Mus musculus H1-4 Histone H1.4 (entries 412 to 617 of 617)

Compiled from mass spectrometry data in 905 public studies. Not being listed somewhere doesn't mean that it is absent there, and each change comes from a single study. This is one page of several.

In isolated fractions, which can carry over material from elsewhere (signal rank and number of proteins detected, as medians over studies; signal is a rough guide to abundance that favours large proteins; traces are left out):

- lung, soluble fraction [no. 270 of 1900 (1 study)]
- liver, extracellular vesicles [no. 230 of 1400 (1 study)]
- brain endothelial cells, extracellular vesicles [no. 470 of 4900 (1 study)]
- hippocampus, soluble fraction [no. 260 of 1500 (1 study)]
- B16-F10 cells, extracellular vesicles [no. 260 of 1300 (1 study)]
- brain, synaptoneurosomes [no. 460 of 4300 (1 study)]
- cortical cultures, culture medium [no. 360 of 2500 (1 study)]
- pancreas, soluble fraction [no. 460 of 4000 (1 study)]
- cytotoxic T cells, culture medium [no. 240 of 1000 (1 study)]
- pancreatic cancer cell lines, culture medium [no. 190 of 650 (1 study)]
- Neuro-2a cells, soluble fraction [no. 280 of 1300 (1 study)]
- embryonic fibroblasts, chromatin gradient fraction 3 [no. 250 of 990 (1 study)]
- hepatic stellate cells, membranes [no. 500 of 3900 (1 study)]
- embryonic stem cells, nucleus [no. 530 of 4200 (3 studies, 39 to 1100)]
- hepatic stellate cells, cytosol [no. 460 of 3100 (1 study)]
- heart, mitochondria [no. 410 of 2400 (2 studies, 220 to 610)]
- B16-F10 cells, protein aggregates [no. 320 of 1400 (1 study)]
- cortical cultures, culture medium (Mus musculus with Human alphaherpesvirus 1) [no. 440 of 2600 (1 study)]
- intestinal organoids, mitochondria [no. 470 of 2700 (1 study)]
- cortical neuron soma, soma [no. 690 of 5800 (1 study)]
- embryonic stem cells, mitotic chromosomes [no. 530 of 3100 (1 study)]
- 4T1 cells, extracellular vesicles [no. 320 of 1100 (1 study)]
- embryonic fibroblasts, chromatin gradient fraction 4 [no. 420 of 1900 (1 study)]
- inferior colliculus, synaptosome-enriched P2 fraction [no. 680 of 4700 (1 study)]
- testis, 80S ribosomes [no. 360 of 1300 (1 study)]
- embryonic fibroblasts, chromatin gradient fraction 2 [no. 440 of 1900 (1 study)]
- T-cell blasts, exosomes [no. 580 of 3100 (1 study)]
- retina, membranes [no. 680 of 4200 (1 study)]
- iKras PDAC cells, RNA-bound proteins (OOPS interface) [no. 540 of 2200 (1 study)]
- hippocampus, synaptosomes [no. 1000 of 5600 (2 studies, 460 to 1600)]
- brain, nucleus [no. 770 of 3100 (1 study)]
- astrocytes, culture medium [no. 860 of 3400 (1 study)]
- liver, extracellular matrix [no. 790 of 2800 (1 study)]
- J774 macrophages, light membranes [no. 840 of 3100 (1 study)]
- embryonic stem cells, nuclear extract [no. 880 of 3200 (2 studies, 760 to 1000)]
- small intestinal epithelial cells, cytosol [no. 1100 of 4900 (1 study)]
- brown adipose tissue, mitochondria [no. 1100 of 4300 (1 study)]
- cerebral cortex, synaptosomes [no. 1500 of 8100 (1 study)]
- heart, membranes [no. 1300 of 4900 (1 study)]
- hippocampus, cytosol [no. 1800 of 7800 (1 study)]
- striatum, synaptosomes [no. 1900 of 7800 (1 study)]
- small intestinal epithelial cells, membranes [no. 1800 of 6400 (1 study)]
- liver, cytoplasm [no. 2000 of 6600 (1 study)]

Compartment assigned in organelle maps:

- chromatin [kidney, liver, tibialis anterior muscle, E14TG2a cells]

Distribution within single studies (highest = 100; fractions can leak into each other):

- spleen 100, lung 53, cerebellum 48, skeletal muscle 36, down to telencephalon 27
- kidney 100, liver 67, brain 45
- blastocyst 100, morula 23, 8-cell embryo 12, 4-cell embryo 2, down to late 1-cell embryo 1
- liver pericentric heterochromatin 100, brain pericentric heterochromatin 32, brain nucleus 3, liver nucleus 2
- microglia 100, cultured microglia 27, BV-2 cells 1
- cerebellum 100, hippocampus 23, cerebral cortex 19
- lung 100, gonadal adipose tissue 38, large intestine 35, subcutaneous white adipose tissue 33, down to skeletal muscle 7
- paw skin 100, sciatic nerve 92, dorsal spinal cord 53, dorsal root ganglion 47
- fractions of neural stem cells: nucleus 100, whole 25, cytosol 17
- cerebellum 100, septum 37, tectum 33, olfactory bulb 31, down to frontal cortex 14
- fractions of 4T1 cells: small extracellular vesicles 100, 2800 g pellet 36, large extracellular vesicles 9, blebbisomes 2, down to motile vesicles 1

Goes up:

- 8-cell embryo vs 4-cell embryo — mouse oocytes and preimplantation embryos — 6× (n=3)
- trametinib plus nintedanib (7 days) vs untreated — secreted proteins in concentrated culture supernatant of mouse 9091 pancreatic cancer cells — 2.8× (n=3)
- Eif4a1 knockout vs wild type — splenic B cells from Cd23-cre mice activated for 24 h on CD40L-expressing feeder cells with IL-4 — 1.7× (n=3)
- day 17 vs day 15 — amniotic fluid of mouse fetuses — quantified only in day 17 (n=3)
- rapamycin vs no rapamycin, both with anti-IgM + anti-CD40 + IL-4 — primary B cells from mouse lymph nodes, activated in culture — 2.1× (n=3)
- blastocyst vs full-grown oocyte — blastocysts from C57BL/6J female x PWK/PhJ male mice, cultured in vitro from 8-cell embryos vs full-grown oocytes of C57BL/6J female mice — quantified only in Blastocyst (n=2)
- mTOR inhibitor (2 days) vs normal E4.5 — single pre-implantation mouse embryos — 2.6× (n=5)
- LPS (48 h) vs unchallenged, wild type mice — bronchoalveolar lavage fluid of mice — 11×
- LPS (48 h) vs unchallenged, mannose receptor knockout mice — bronchoalveolar lavage fluid of mice — 15×
- neonatal vs normal-hearing adult — cochleae of male BALB/c mice vs cochleae of adult male BALB/c mice — 4.4× (n=3)
- DSS colitis day 38 vs healthy — decellularized extracellular matrix of colon from mice — 4.4× (n=5)
- DSS colitis day 80 vs healthy — decellularized extracellular matrix of colon from mice — 26× (n=5)
- CYLD-deficient vs wild-type, day 4 of reprogramming — mouse embryonic fibroblasts and early iPSC colonies during reprogramming with Yamanaka factors — 2.4× (n=3)
- 120 h vs 0 h — mouse embryonic stem cell-derived gastruloids — 2× (n=3)
- 96 h vs 0 h — mouse embryonic stem cell-derived gastruloids — 2× (n=3)
- Ant1 knockout vs wild type — hearts of C57BL/6J mice — 2× (n=3)
- aged (24 months) vs young (2 months) — decellularized extracellular matrix of heart tissue from mice — 2.1× (n=3)
- day 4 neutrophils vs day 0 progenitors, control cells — neutrophils differentiated from mouse Hoxb8 cells for 4 days vs mouse Hoxb8 cell-derived progenitors, before differentiation — 1.9× (n=3)
- wild-type Citrobacter rodentium infection vs uninfected — intestinal epithelial cells isolated from the colon of mice — 1.3× (n=2)
- unilateral ureteral obstruction vs sham operation — kidney of adult mice — 2.2× (n=5)
- DEN-induced tumor vs saline-treated liver — mitochondria isolated from liver of adult C3H/HeJ mice — 2.1× (n=8)
- Apc/Smad4 intestinal cancer cachexia vs wild-type littermates, males — liver of C57BL/6N-background mice — 1.4× (n=2)
- arachidonic acid-rich ARASCO oil diet vs standard HFFC diet, in Faah S268D knock-in mice — liver of adult mice fed a high-fat, high-fructose, high-cholesterol (HFFC) diet — 2.6× (n=7)
- tirapazamine-resistant subline (kept in 5 µM tirapazamine) vs parental line — mouse MH22a hepatoma cells — 2.6× (n=3)
- 4F mini-oocytes (day 21) vs in vivo fully grown oocytes — oocyte-like cells (mini-oocytes) induced in culture from mouse embryonic stem cells vs fully grown oocytes collected from ovaries of mice — 31× (n=3)
- 8F mini-oocytes (day 21) vs in vivo fully grown oocytes — oocyte-like cells (mini-oocytes) induced in culture from mouse embryonic stem cells vs fully grown oocytes collected from ovaries of mice — 55× (n=3)
- morula vs 8-cell embryo — mouse oocytes and preimplantation embryos — 1.9× (n=3)
- CpG vs mock — MutuDC dendritic cell line from mouse — 1.7× (n=3)
- cycloheximide vs control — mouse NIH/3T3 fibroblasts — 1.6× (n=4)
- DMXAA (4 h) vs DMSO — serum-free conditioned medium of mouse RAW264.7 macrophage cells — 2.9× (n=3)
- homozygous R349P desmin knock-in vs wild type, type I fibers — laser-microdissected type I fibers of soleus and tibialis anterior muscle from mice — 4.4× (n=3)
- corneal abrasion (18 h) vs basal, in Pax6+/- mutant mice — tears of adult male mice — 2.8× (n=5)
- human aromatase overexpression (AROM+) vs wild type — testis of 11-month-old male mice — 2.3× (n=3)

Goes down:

- low-quality vs standard-quality feeder layer, medium at 6 h — conditioned medium of lethally irradiated mouse 3T3-J2 fibroblast feeder cells — 39× (n=3)
- low-quality vs standard-quality feeder layer, medium at 16 h — conditioned medium of lethally irradiated mouse 3T3-J2 fibroblast feeder cells — 3× (n=3)
- angiotensin II infusion vs saline — aorta segments of adult male Ldlr-/- mice — 1.6× (n=48)
- LPS + IL-4 stimulation vs naive — primary B cells from mouse lymph nodes, activated in culture — 3.4× (n=3)
- activated vs naive — primary B cells from mouse lymph nodes — 1.7× (n=3)
- LPS and IL-4 (24 h) vs naive — CD19+ B cells sorted from lymph nodes of adult C57BL/6 mice — 2× (n=3)
- anti-CD40 (40 h) vs naive — B cells purified from lymph nodes of adult C57BL/6 mice — 1.5× (n=3)
- anti-CD40 + IL-4 (40 h) vs naive — B cells purified from lymph nodes of adult C57BL/6 mice — 5.6× (n=3)
- anti-IgM (40 h) vs naive — B cells purified from lymph nodes of adult C57BL/6 mice — 3.6× (n=3)
- anti-IgM + anti-CD40 (40 h) vs naive — B cells purified from lymph nodes of adult C57BL/6 mice — 4.8× (n=3); this study has 2 more such comparisons
- Compound 27 Elovl1 inhibitor (7 days) vs vehicle — membrane fraction of bone marrow cells from INR leukemic mice co-cultured with bone marrow endothelial cells — 1.7× (n=3)
- leukemia with heterozygous mutant IL7R vs control pro/pre-B cells — sorted CD45-intermediate B220-intermediate IgM-negative pro- and pre-B cell precursors from bone marrow of mice — 2× (n=3)
- leukemia with homozygous mutant IL7R vs control pro/pre-B cells — sorted CD45-intermediate B220-intermediate IgM-negative pro- and pre-B cell precursors from bone marrow of mice — 2× (n=3)
- PD184352 (2 uM) vs no inhibitor, both GP33-stimulated for 24 h — CD8 T cells sorted from lymph nodes of P14 TCR-transgenic mice after in vitro peptide stimulation — 2.2× (n=3)
- CD3/CD28 stimulation for 48 h vs not stimulated, Foxk1 knockout — CD8+ T cells from wild-type mice — 1.6× (n=4)
- Lonp1 siRNA knockdown vs non-targeting siRNA, both in Clpp knockout cells — immortalized mouse embryonic fibroblasts — 1.9× (n=3)
- CLPP siRNA vs non-targeting control siRNA — mouse embryonic fibroblasts — 1.8× (n=4)
- 48 h vs 0 h — mouse embryonic stem cell-derived gastruloids — 2.8× (n=3)
- cardiac-specific Cox10 knockout vs wild type — heart of young mice — 1.3× (n=5)
- Sindbis-eGFP vector (72 h) vs PBS injection — organotypic hippocampal slice cultures from C57BL/6 mouse pups — 2.2× (n=6)
- high-fat diet-induced obesity vs chow-fed control — inguinal white adipose tissue of adult male C57BL/6J mice — 2.7× (n=5)
- 30% caloric restriction vs ad libitum feeding, both with vehicle — kidney of adult male C57Bl6 mice — quantified only in ad libitum (n=5)
- 4 weeks vs 1 week of age — kidney of C57BL/6J mice — 1.5× (n=10)
- high-fat diet vs normal chow diet — liver of mice — 1.8× (n=8)
- bleomycin vs saline, in Vcan heterozygous mice — lung tissue of mice — 2.7× (n=3)
- bleomycin (21 days) vs PBS, in wild type — lung of adult C57BL/6J mice — 1.3× (n=3)
- p38a deletion (4-hydroxytamoxifen) vs ethanol vehicle — mouse mammary tumour cells with a conditional p38a (Mapk14) allele, SILAC-labelled cultures — 1.5× (n=7)
- day 21 vs day 7 of osteogenic differentiation — matrix vesicles isolated from extracellular matrix of MC3T3-E1 mouse osteoblast cultures — 2.4× (n=3)
- RNF185 shRNA knockdown vs empty pLKO vector control — mouse prostate cancer MPC3 cells — 1.5× (n=3)
- 24 h activation with anti-CD3/CD28 vs resting, young mice — naive CD4+ T cells purified from spleens of mice — 2.4× (n=3)
- postnatal day 5 vs day 2 — oocytes isolated from mouse ovaries — 27× (n=6)
- postnatal day 10 vs day 5 — oocytes isolated from mouse ovaries — quantified only in P5 (n=6)
- beta-cell Atg7 knockout vs littermate control — islets of Langerhans from young adult mice — 1.4× (n=3)
- 24 h 2D culture of primary hepatocytes vs whole liver — primary hepatocytes isolated from liver of adult male C57BL/6NTac mice and 2D-cultured vs liver of adult male C57BL/6NTac mice — 1.8× (n=8)
- LPS vs untreated, in ROSA control knockout cells — RAW264.7-Dox-Cas9 mouse macrophage cells with Cas9 induced by doxycycline — 1.5× (n=3)
- Mycobacterium abscessus infection vs uninfected — microvesicles isolated from culture medium of mouse RAW 264.7 macrophages — 1.8× (n=3)
- rd10 retinal degeneration vs wild type — retinas of young adult C57BL/6J mice raised in the dark until P28 then in cyclic light — 3.2× (n=6)
- 4 weeks vs 1 week of age — spleen of C57BL/6J mice — 3× (n=10)
- activated (CD11a-positive) vs control (CD11a-negative) CD4+ T cells, in wild-type mice — flow-sorted splenic CD4+ T cells from Plasmodium chabaudi-infected mice at day 6 of infection — 1.6× (n=3)
- activated (CD11a-positive) vs control (CD11a-negative) CD4+ T cells, in P2rx7 knockout mice — flow-sorted splenic CD4+ T cells from Plasmodium chabaudi-infected mice at day 6 of infection — 1.7× (n=3)

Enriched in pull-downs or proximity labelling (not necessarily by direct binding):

- Cxcl2 κB DNA pull-down vs mutant DNA pull-down, extract from LPS-treated cells — promoter DNA pull-downs from nuclear extracts of mouse bone marrow-derived macrophages — 3.2× (n=2)
- MECP2 BioID pull-down vs luciferase BioID control — BioID streptavidin pull-downs from cultured mouse cortical neurons — 8.6× (n=3)
- EdU pulse vs DMSO control, harvested immediately — streptavidin pull-downs of EdU-labelled DNA-bound proteins from murine polyomavirus-infected C57 mouse embryonic fibroblasts — 9.2× (n=5)
- EdU pulse-chase (2 h) vs DMSO control with 2 h chase — streptavidin pull-downs of EdU-labelled DNA-bound proteins from murine polyomavirus-infected C57 mouse embryonic fibroblasts — 8.4× (n=5)
- Mta2-GFP pull-down vs untagged control pull-down — anti-GFP pull-downs from nuclear extracts of mouse E14 embryonic stem cells — 3× (n=3, technical repeats)
- Mta3-FLAG pull-down vs untagged control pull-down, both after Mbd3 deletion — anti-FLAG pull-downs from nuclear extracts of mouse E14 embryonic stem cells — quantified only in Mta3 bait Mbd3 deleted (n=3, technical repeats)
- emGFP-RBM15 pull-down (doxycycline-induced) vs uninduced control pull-down — anti-GFP pull-downs from nuclear extracts of mouse embryonic stem cells carrying inducible emGFP-RBM15 — 3.2× (n=2)
- Ubn1-AVI pull-down vs negative control pull-down — streptavidin pull-downs from nuclear lysates of mouse TNG-A embryonic stem cells expressing BirA — 4.1× (n=3)
- Ubn2-AVI pull-down vs negative control pull-down — streptavidin pull-downs from nuclear lysates of mouse TNG-A embryonic stem cells expressing BirA — 2.8× (n=3)
- EU-labelled vs no-EU control, 0 h of NANOG degradation — EU-RNA click-chemistry pull-downs from mouse embryonic stem cells — 4.8× (n=3)
- EU-labelled vs no-EU control, 2 h of NANOG degradation — EU-RNA click-chemistry pull-downs from mouse embryonic stem cells — 4.3× (n=3)
- EU-labelled vs no-EU control, 6 h of NANOG degradation — EU-RNA click-chemistry pull-downs from mouse embryonic stem cells — 10× (n=3)
- KLF5 antibody pull-down vs IgG control — anti-KLF5 and control IgG immunoprecipitations from mouse E14 embryonic stem cells — 3.8× (n=3)
- PSD95-FLAG pull-down vs no-FLAG control — anti-FLAG pull-downs from hippocampus of P150 mice — quantified only in P150 hippocampus WT (n=3)
- GST-Zfp697 pull-down vs GST alone — GST pull-downs from nuclear extracts of livers of adult male C57BL/6N mice — 2.4× (n=3)
- RACK2 pull-down vs beads without RACK2, both with 10 uM KIKIC peptide — pull-downs with avidin beads from mouse liver lysate — 2.7× (n=2)
- SSBP1 antibody vs PABPC1 antibody — antibody-guided proximity-labeling pull-downs from mouse RAW264.7 macrophage cells — 8.4× (n=3)
- poly(A:U) vs poly(U) — nucleic acid affinity pull-downs from lysates of mouse RAW 264.7 macrophages — 3.6× (n=4)
- double-stranded ISD vs single-stranded ISD DNA — nucleic acid affinity pull-downs from lysates of mouse RAW 264.7 macrophages — 3× (n=4)
- 5' cap1 ssRNA vs 5' hydroxyl ssRNA — nucleic acid affinity pull-downs from lysates of mouse RAW 264.7 macrophages — 5.5× (n=4)

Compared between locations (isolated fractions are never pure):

- big EVs vs small EVs — Mus musculus 4T1 cells — quantified only in small EVs (n=3)
- MoVes vs small EVs — extracellular vesicles from mouse 4T1 breast cancer cells — 180× lower (n=3)
- MoVes vs large EVs — extracellular vesicles from mouse 4T1 breast cancer cells — 22× lower (n=3)
- pericentric heterochromatin vs whole nuclei, brain — Mus musculus brain — 10× higher (n=3)
- brain capillary fraction vs whole brain lysate — Mus musculus — 8.8× higher (n=4)
- isolated brain endothelial cells vs full brain tissue — Mus musculus — 40× higher (n=4)
- cerebellum vs hippocampus, males — Mus musculus synaptic membranes — 8.4× higher (n=4)
- cerebellum vs frontal cortex — Mus musculus — 5.9× higher (n=8)
- GFP-positive interneurons vs GFP-negative cells, both from sham mice — Mus musculus — 1.9× higher (n=6)
- nuclear extract vs cytosolic fraction — fractions of E14 mouse embryonic stem cells — quantified only in Nuclear extract (n=2)
- BFP-positive vs reporter-negative cells — FACS-sorted cells from mouse embryonic stem cell-derived gastruloids — 1.9× lower (n=3)
- hippocampus vs cerebral cortex — Mus musculus — 2× lower (n=16)
- kidney vs brain — Mus musculus — 2.2× higher (n=2)
- left atrium vs left ventricle — heart tissue of mice — 2.2× lower (n=3)
- liver vs brain — Mus musculus — 1.5× higher (n=2)
- pericentric heterochromatin vs whole nuclei, liver — Mus musculus liver — 70× higher (n=3)
- lung vs liver — Mus musculus membranes — 2.8× higher (n=3)
- lung vs liver, ZT10 — Mus musculus nuclear extract — 2.9× higher (n=3)
- mesangial cells vs endothelial cells — Mus musculus — 1.7× higher (n=5)
- nucleus vs whole cell input — mouse neural stem cells — 3.8× higher (n=4)
- nucleus vs cytosol — mouse neural stem cells — 5.2× higher (n=4)
- preCFU-E vs preMegE, both wild type — Mus musculus — 1.7× lower (n=3)
- outer nuclear layer vs photoreceptor segments, in control mice — Mus musculus — 10× higher (n=6)
- TIS vs parental cell lysate — Mus musculus T-cell blasts — 13× lower (n=3)
- exosomes vs parental cell lysate — Mus musculus T-cell blasts — 2.2× lower (n=3)
- TIS vs parental cell lysate — Mus musculus T-cell blasts — 28× lower (n=3)
- exosomes vs parental cell lysate — Mus musculus T-cell blasts — 9.9× lower (n=3)
- telencephalon vs cerebellum — Mus musculus — 1.8× lower (n=4)

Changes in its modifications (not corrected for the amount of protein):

- K90 lactylation (P43274): controlled cortical impact vs sham — cortex of mice — 1.7× lower (n=5)
- S104 phosphorylation (P43274): BVD-523 vs no inhibitor, Erk1 R84S, day 3 — mouse NIH3T3 cell clones stably expressing human Erk1 — 3.1× lower (n=3)
- S187 phosphorylation (P43274): EPO vs untreated, wild-type JAK2 — mouse Ba/F3 pro-B cells expressing JAK2 — 4× higher (n=4)
- S2 phosphorylation (P43274): 24 h of epiblast-like cell induction vs untreated — mouse embryonic stem cells (E14TG2a) differentiated towards epiblast-like cells — 2.2× lower (n=4)
- S2 phosphorylation (P43274): etoposide (0.5 µM, 4 h) vs untreated — mouse embryonic stem cells grown in SILAC medium — 1.6× higher (n=2)
- S2 phosphorylation (P43274): 15 Gy irradiation vs no irradiation, PARPi-naive tumours — BRCA1-deficient KB1P mammary tumours of mice — 2.7× higher (n=12)
- S36 phosphorylation (P43274): dexamethasone vs untreated, both insulin-stimulated — mouse 3T3-L1 adipocytes differentiated in culture — 3.6× higher (n=4)
- S36 phosphorylation (P43274): dexamethasone vs untreated, both unstimulated — mouse 3T3-L1 adipocytes differentiated in culture — 2.5× higher (n=4)
- S36 phosphorylation (P43274): JAK2 V617F vs wild-type JAK2, both untreated — mouse Ba/F3 pro-B cells expressing JAK2 — 1.7× higher (n=4)
- S36 phosphorylation (P43274): pilocarpine-induced status epilepticus vs mock treatment, both 4 h after, diazepam given to both — hippocampus of adult male C57BL/6N mice — 2.8× higher (n=4)
- S36 phosphorylation (P43274): pilocarpine-induced status epilepticus vs mock treatment, both 24 h after, diazepam given to both — hippocampus of adult male C57BL/6N mice — 1.5× higher (n=4)
- S36 phosphorylation (P43274): long-acting glucagon analogue vs vehicle, chow diet — liver of mice — 2.9× higher (n=4)
- S36 phosphorylation (P43274): 450 mOsm/l medium vs 350 mOsm/l control, both at 37 °C — quiescent primary lung fibroblasts from mice, grown to confluence in culture — 2.5× lower (n=2)
- S36 phosphorylation (P43274): 32 °C vs 37 °C, both in 350 mOsm/l medium — quiescent primary lung fibroblasts from mice, grown to confluence in culture — 3.8× lower (n=2)
- T18 phosphorylation (P43274): JAK2 V617F vs wild-type JAK2, both untreated — mouse Ba/F3 pro-B cells expressing JAK2 — 2× higher (n=4)
- T18 phosphorylation (P43274): MEK inhibitor vs DMSO — mouse Ba/F3 pro-B cells expressing JAK2 V617F — 2.9× lower (n=4)
- T18 phosphorylation (P43274): quizartinib (24 h) vs untreated — mouse Ba/F3 cells expressing FLT3-ITD with the insertion in the juxtamembrane domain — 2.3× lower (n=4)
- T18 phosphorylation (P43274): HBSS starvation (1 h) vs fed DMEM, in ULK1-re-expressing cells — ULK1/ULK2 double knockout mouse embryonic fibroblasts — 3.4× lower (n=5)
- T18 phosphorylation (P43274): etoposide (0.5 µM, 4 h) vs untreated — mouse embryonic stem cells grown in SILAC medium — 3.1× lower (n=2)
- T18 phosphorylation (P43274): 48 h after partial hepatectomy vs before (0 h) — liver of mice undergoing partial hepatectomy — 98× higher (n=2)
- T18 phosphorylation (P43274): long-acting glucagon analogue vs vehicle, chow diet — liver of mice — 2.3× lower (n=4)
- T18 phosphorylation (P43274): p38a deletion (4-hydroxytamoxifen) vs ethanol vehicle — mouse mammary tumour cells with a conditional p38a (Mapk14) allele, SILAC-labelled cultures, phosphopeptide-enriched — 1.8× lower (n=7)
- T18 phosphorylation (P43274): day 3 vs day 1 after plating, wild-type Erk1 — mouse NIH3T3 cell clones stably expressing human Erk1 — 3.6× lower (n=3)
- T18 phosphorylation (P43274): day 3 vs day 1 after plating, Erk1 R84H — mouse NIH3T3 cell clones stably expressing human Erk1 — 3.6× lower (n=3)
- T35 phosphorylation (P43274): dexamethasone vs untreated, both insulin-stimulated — mouse 3T3-L1 adipocytes differentiated in culture — 4.6× higher (n=4)
- T35 phosphorylation (P43274): dexamethasone vs untreated, both unstimulated — mouse 3T3-L1 adipocytes differentiated in culture — 3.2× higher (n=4)
- T35 phosphorylation (P43274): JAK2 V617F vs wild-type JAK2, both untreated — mouse Ba/F3 pro-B cells expressing JAK2 — 1.5× higher (n=4)
- T35 phosphorylation (P43274): long-acting glucagon analogue vs vehicle, chow diet — liver of mice — 2.9× higher (n=4)
- T35 phosphorylation (P43274): 450 mOsm/l medium vs 350 mOsm/l control, both at 37 °C — quiescent primary lung fibroblasts from mice, grown to confluence in culture — 2.8× lower (n=2)
- T35 phosphorylation (P43274): 32 °C vs 37 °C, both in 350 mOsm/l medium — quiescent primary lung fibroblasts from mice, grown to confluence in culture — 4.9× lower (n=2)